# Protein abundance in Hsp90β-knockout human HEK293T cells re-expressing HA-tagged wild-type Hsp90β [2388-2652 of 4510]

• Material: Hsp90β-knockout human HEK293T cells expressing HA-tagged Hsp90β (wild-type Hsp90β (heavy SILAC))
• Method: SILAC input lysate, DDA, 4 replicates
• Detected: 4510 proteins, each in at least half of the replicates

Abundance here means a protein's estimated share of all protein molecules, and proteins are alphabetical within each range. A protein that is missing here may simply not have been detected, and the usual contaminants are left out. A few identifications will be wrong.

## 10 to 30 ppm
• AARS2
• ABCB7
• ABHD12
• ACOX1
• ACSL4
• ACTR1B
• ADD3
• AHNAK
• ALG13
• AMPD2
• APIP
• ARIH1
• ARIH2
• ASAH1
• ASCC2
• ASF1A
• ASMTL
• ATAD1
• ATG5
• ATL2
• B3GLCT
• BAD
• BAK1
• BCKDK
• BCL10
• BCS1L
• BRIX1
• BUD31
• C8orf82
• CCAR1
• CCDC134
• CCS
• CHCHD1
• CHMP4A
• CLGN
• CLN5
• CLPB
• CLPTM1
• CMAS
• CNPY3
• COX15
• CPLX1
• CPSF3
• CRADD
• CTSA
• CUEDC2
• CUL5
• CUTC
• CWC27
• CYP51A1
• DBR1
• DDX50
• DHX30
• DHX36
• DKFZp686J1372
• DNAJB12
• DVL2
• EI24
• EIF4A2
• EIPR1
• ELP2
• EPS15
• ERVK3-1
• EXOC4
• EXOC5
• EXOC7
• EXOSC1
• FAM241B
• FBXO7
• FDX2
• FDXR
• FKBP7
• FLOT2
• FUCA1
• GABPB1
• GAP43
• GAPVD1
• GBE1
• GEMIN5
• GHITM
• GLMP
• GMPR2
• GNA11
• GNE
• GOLIM4
• GOLPH3L
• GSTZ1
• GTF2E1
• GTF2F1
• GYS1
• HACL1
• HEATR3
• HIGD1A
• HMMR
• HPS5
• HSPE1-MOB4
• HTATIP2
• IQGAP2
• IRGQ
• ITM2C
• KCTD5
• KDELR1
• KDM3B
• KIF2A
• KLC4
• L2HGDH
• LARP4B
• LARP7
• LARS2
• LCLAT1
• LMAN2L
• LRATD2
• LRRC20
• LSG1
• LSM14A
• LSM14B
• LYRM4
• MAP1B
• MEAK7
• METTL2A/METTL2B
• MFF
• MIEN1
• MLEC
• MMS19
• MRPS18A
• MRPS28
• MRPS30
• MRPS5
• MRTO4
• MSI2
• MTA2
• NAPG
• NCAM1
• NCKAP1
• NECAP1
• NECAP2
• NECTIN2
• NELFB
• NELFE
• NHP2
• NME3
• NOP16
• NT5DC2
• NUDCD1
• NUP133
• NUP58
• NUP88
• OCLN
• OGFR
• OSBPL11
• OSBPL8
• OSBPL9
• P3H1
• P4HA2
• PABPN1
• PC
• PDCL
• PDE6D
• PDS5A
• PELO
• PEX3
• PHF6
• PIGT
• PNPT1
• PPM1A
• PPP1CB
• PPP2R5C
• PREPL
• PRKCI
• PRPF3
• PRPF31
• PRPF39
• PSME3IP1
• PSMG2
• PTPN1
• PTRH2
• PUDP
• PUS7
• QTRT2
• RAB11A
• RAB3GAP2
• RAMAC
• RANBP2
• RBM26
• RBM27
• RELA
• REPS1
• RFC3
• RIC8A
• RNF138
• RNF14
• RNF25
• RNPS1
• RPL37A
• RPRD1A
• RPS6KA1
• RRBP1
• RTF2
• RUFY1
• SART3
• SCCPDH
• SCRN3
• SDHC
• SDSL
• SEC16A
• SELENOF
• SELENOI
• SELENOT
• SEPTIN6
• SHTN1
• SLC1A3
• SLC4A1AP
• SLC7A5
• SNX18
• SPDL1
• SPNS1
• SQLE
• SRPRA
• SRR
• SSRP1
• STIM1
• STK39
• STT3B
• STX18
• STX8
• STXBP3
• SUCLA2
• SULT1A1/SULT1A4/SULT1A3
• SUPT5H
• SUPT6H
• TARS2
• TATDN1
• TBC1D13
• TCOF1
• TEX264
• TK1
• TMED8
• TMEM115
• TMEM177
• TMEM263
• TMEM41A
• TMX3
• TPP1
• TRAM1
• TRIM25
• TRMT1L
• TSPO
• TSR1
• TUBGCP2
• TXLNG
• UNC119B
• UPF3B
• UQCC6
• VMP1
• VPS53
• WASHC2C
• WDHD1
• WDR5
• WNK1
• XPO7
• XRCC4
• YME1L1
• ZNF326
• ZNF703
• ZNHIT3